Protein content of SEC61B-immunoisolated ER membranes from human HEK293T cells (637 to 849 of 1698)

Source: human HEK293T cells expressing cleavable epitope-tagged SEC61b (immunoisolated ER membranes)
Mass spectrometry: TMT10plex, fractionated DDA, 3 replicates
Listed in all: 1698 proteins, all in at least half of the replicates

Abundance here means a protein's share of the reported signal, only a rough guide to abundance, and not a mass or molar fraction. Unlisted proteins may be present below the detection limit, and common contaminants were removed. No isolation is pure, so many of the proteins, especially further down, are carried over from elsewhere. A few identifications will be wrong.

Rank	Gene	Share (ppm)	Annotated in
637	DDX41	98	nucleus and cytoplasm
638	EMC3	98	endoplasmic reticulum
639	MBTPS1	98	endoplasmic reticulum and Golgi
640	CLN5	97	lysosome and membrane
641	LPCAT3	96	endoplasmic reticulum
642	UBXN8	96	endoplasmic reticulum
643	OTUD4	96	cytoplasm and nucleus
644	LMBR1	96	membrane
645	COL18A1	96	secreted and extracellular space
646	RABGGTB	96	
647	STUB1	96	cytoplasm and nucleus
648	ADPGK	95	secreted
649	TM9SF4	95	membrane and Golgi
650	LRBA	94	cell membrane and endoplasmic reticulum
651	SLC38A10	94	membrane
652	SNRK	94	nucleus
653	TAP2	94	endoplasmic reticulum
654	KDM1A	93	nucleus and chromosome
655	SIX5	93	cytoplasm and nucleus
656	ATP2B4	93	cell membrane and cell projection
657	NCOR2	93	nucleus
658	VPS13A	93	mitochondrion and endoplasmic reticulum
659	MCAM	92	membrane
660	ARAP1	92	cytoplasm and Golgi
661	MIEF1	92	mitochondrion
662	SAR1A	91	endoplasmic reticulum and Golgi
663	FRMD6	91	cytoplasm and cell membrane
664	HEATR5A	90	
665	DNAJB4	90	cytoplasm and cell membrane
666	IL17RA	90	cell membrane and secreted
667	MRE11	90	nucleus and chromosome
668	TGOLN2	90	cell membrane and Golgi
669	TACC1	89	cytoplasm and nucleus
670	GRHPR	89	
671	SLC29A1	89	basolateral cell membrane and apical cell membrane
672	ZNF281	89	nucleus
673	ALG9	89	endoplasmic reticulum
674	RAB27A	89	membrane and melanosome
675	GNAQ	88	cell membrane and Golgi
676	MAP1A	88	cytoplasm and cytoskeleton
677	CPVL	88	
678	SNX14	87	lysosome and late endosome membrane
679	UBAC2	87	endoplasmic reticulum
680	PEX11B	87	peroxisome
681	TMTC2	87	membrane and endoplasmic reticulum
682	OS9	87	endoplasmic reticulum
683	TENM3	86	cell membrane and cell projection
684	WDFY1	86	early endosome
685	SCRN1	86	cytoplasm
686	SLC25A17	86	cytoplasm and peroxisome
687	DHX38	86	nucleus
688	MAP4K4	86	cytoplasm
689	PREP	85	cytoplasm
690	ACOT8	85	peroxisome
691	MTARC1	85	mitochondrion and membrane
692	RPS27L	85	
693	GXYLT1	85	membrane
694	NOTCH2	85	cell membrane and nucleus
695	NUP35	84	nucleus and nuclear pore complex
696	PHYH	83	peroxisome
697	STRN3	83	cytoplasm and membrane
698	PTPRK	83	cell junction and adherens junction
699	RNF185	83	mitochondrion and endoplasmic reticulum
700	SNRPGP15	82	nucleus
701	GTF3C2	82	nucleus
702	PTK7	82	membrane and cell junction
703	TMEM128	82	membrane
704	EOGT	82	endoplasmic reticulum
705	FTH1	82	cytoplasm and lysosome
706	SCARB1	81	cell membrane and membrane
707	GMPPB	81	cytoplasm
708	PTPRF	81	membrane
709	AGPAT2	81	endoplasmic reticulum
710	PPFIA1	80	cytoplasm and cell cortex
711	BCR	80	postsynaptic density and cell projection
712	CADM1	80	cell membrane and synapse
713	SYNE1	80	nucleus and cytoplasm
714	HEATR5B	80	cytoplasm and perinuclear region
715	MAN2B1	79	lysosome
716	RTN2	79	endoplasmic reticulum and sarcoplasmic reticulum membrane
717	SLC7A5	79	apical cell membrane and cell membrane
718	SCCPDH	79	
719	ABHD16A	79	membrane
720	MFSD9	78	membrane
721	FADS1	78	endoplasmic reticulum and mitochondrion
722	CCDC93	78	early endosome
723	PIGU	78	endoplasmic reticulum
724	SCAMP1	78	Golgi and recycling endosome membrane
725	OSBPL11	78	late endosome membrane and Golgi
726	SIL1	78	endoplasmic reticulum
727	ARHGAP18	78	cytoplasm
728	LAMTOR1	78	lysosome and late endosome membrane
729	ATP7B	78	Golgi and late endosome
730	QNG1	78	
731	SIAE	78	lysosome and cytoplasm
732	DHDDS	77	endoplasmic reticulum
733	SCARA3	77	endoplasmic reticulum and Golgi
734	CHPF2	77	Golgi
735	SCFD2	77	
736	PKD2	77	cell projection and cilium membrane
737	RAB33B	77	Golgi and preautophagosomal structure membrane
738	HS2ST1	76	Golgi
739	EXT2	76	Golgi and endoplasmic reticulum
740	TP53	76	cytoplasm and nucleus
741	CPS1	76	mitochondrion and nucleus
742	IGF1R	76	cell membrane
743	TAOK2	76	cytoplasmic vesicle membrane and cytoplasm
744	MRPL22	76	mitochondrion
745	NFRKB	75	nucleus
746	JAM3	75	cell membrane and cell junction
747	DESI2	75	cytoplasm
748	ACOT7	75	cytoplasm and cytosol
749	ROBO1	75	cell membrane and cell projection
750	MET	74	membrane and secreted
751	DDX52	74	nucleus and nucleolus
752	FUT8	74	Golgi
753	PDIA5	74	endoplasmic reticulum
754	SEC16A	74	endoplasmic reticulum and Golgi
755	ARFGEF1	73	cytoplasm and perinuclear region
756	ZNF106	73	nucleus and nucleolus
757	TOMM5	73	mitochondrion
758	RAB21	73	endoplasmic reticulum and Golgi
759	CLGN	73	endoplasmic reticulum
760	GLOD4	73	mitochondrion
761	MPDU1	72	membrane
762	EHD4	72	early endosome membrane and recycling endosome membrane
763	RAB34	72	cytoplasm and Golgi
764	RETREG3	72	endoplasmic reticulum
765	FAM177A1	71	
766	NAA16	71	
767	PTPRN2	71	cytoplasmic vesicle and secretory vesicle membrane
768	RDH10	71	microsome membrane and endoplasmic reticulum
769	POMGNT2	71	endoplasmic reticulum
770	CYB5R1	71	membrane
771	NAAA	71	lysosome and membrane
772	NDUFA9	71	mitochondrion
773	EPN2	70	cytoplasm and cytoplasmic vesicle
774	ALCAM	70	cell membrane and cell projection
775	TTC13	70	
776	TAOK1	70	cytoplasm
777	ALG2	69	endoplasmic reticulum
778	GOSR2	69	Golgi and endoplasmic reticulum
779	PSMB3	69	cytoplasm and nucleus
780	REXO1	69	nucleus
781	RAB4B	68	cell membrane and early endosome membrane
782	PSMB4	68	cytoplasm and nucleus
783	SLIT2	68	secreted
784	FBXW11	68	cytoplasm and nucleus
785	MBD4	68	nucleus
786	TMCC1	67	endoplasmic reticulum
787	SLC12A2	67	basolateral cell membrane
788	VPS45	67	Golgi and endosome membrane
789	ACP1	67	cytoplasm
790	COL6A2	66	secreted and extracellular space
791	NUP107	66	nucleus and nuclear pore complex
792	TMCC3	66	endoplasmic reticulum
793	SLC39A6	66	cell membrane and cell projection
794	HTATIP2	65	cytoplasm
795	RAB43	65	cytoplasmic vesicle and phagosome
796	ICE1	65	nucleus and cajal body
797	TTC17	65	cytoplasm and cell membrane
798	TRIM32	65	cytoplasm and mitochondrion
799	GLB1	65	lysosome and cytoplasm
800	PCCA	65	mitochondrion
801	FAR2	65	peroxisome
802	ABCC4	65	basolateral cell membrane and apical cell membrane
803	HSD17B7	65	endoplasmic reticulum
804	AK4	65	mitochondrion
805	LAMTOR2	64	late endosome membrane and lysosome
806	CYBC1	64	endoplasmic reticulum
807	NDRG3	64	
808	COL14A1	64	secreted and extracellular space
809	TRIM2	64	cytoplasm
810	SORL1	64	Golgi and endosome membrane
811	ATP7A	63	Golgi and cell membrane
812	POM121C	63	nucleus and nuclear pore complex
813	CACHD1	63	membrane
814	HLA-E	63	cell membrane and Golgi
815	LRP6	63	cell membrane and endoplasmic reticulum
816	SYNGR2	63	cytoplasmic vesicle membrane and cytoplasmic vesicle
817	UBQLN2	63	cytoplasm and nucleus
818	ITGAV	63	cell membrane and cell junction
819	H6PD	63	endoplasmic reticulum
820	TYSND1	63	peroxisome
821	SELENOS	63	endoplasmic reticulum and cytoplasm
822	TMEM30A	62	membrane and cell membrane
823	MED4	62	nucleus
824	LRP1B	62	membrane
825	LRRC8C	62	cell membrane and endoplasmic reticulum
826	SYNGR1	62	cytoplasmic vesicle and secretory vesicle
827	TOM1	61	cytoplasm and endosome membrane
828	YIF1B	61	endoplasmic reticulum and Golgi
829	NUP42	61	nucleus and nuclear pore complex
830	CTSL	61	lysosome and apical cell membrane
831	PCMT1	61	cytoplasm and cytosol
832	IGSF8	60	cell membrane
833	ATG9A	60	preautophagosomal structure membrane and cytoplasmic vesicle
834	MTCL3	60	membrane
835	GALNS	60	lysosome
836	HMOX1	60	endoplasmic reticulum
837	CROCC	60	cytoplasm and cytoskeleton
838	CEMIP2	60	cell membrane
839	LRIG3	60	cell membrane and cytoplasmic vesicle membrane
840	RAB3GAP2	60	cytoplasm and endoplasmic reticulum
841	NUDT12	59	cytoplasm and peroxisome
842	GOLIM4	59	Golgi and endosome membrane
843	EI24	59	nucleus and cytoplasm
844	OSBPL5	59	endoplasmic reticulum
845	NUP85	59	nucleus and nuclear pore complex
846	MRPL16	59	mitochondrion
847	ZMYM1	59	nucleus
848	FSTL1	59	secreted
849	CD276	59	membrane